**SCO5952, Membrane protein, Streptomyces coelicolor**

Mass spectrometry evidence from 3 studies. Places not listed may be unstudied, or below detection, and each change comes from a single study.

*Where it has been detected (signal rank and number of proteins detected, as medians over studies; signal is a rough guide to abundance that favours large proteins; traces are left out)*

- cultured cells  no. 1000 of 2000 (3 studies, 920 to 1200)

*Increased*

- Streptomyces coelicolor colonies grown on SFM agar | strain 2H1A vs wild type | 2.9x (n=3)
- Streptomyces coelicolor colonies grown on SFM agar | strain 2H1I vs wild type | 2.3x (n=3)
- Streptomyces coelicolor colonies grown on SFM agar | strain 8H1B vs wild type | 4x (n=3)
- Streptomyces coelicolor colonies grown on SFM agar | strain 9H1A vs wild type | 2.8x (n=3)
- Streptomyces coelicolor colonies grown on SFM agar | strain 9H1B vs wild type | 3.4x (n=3)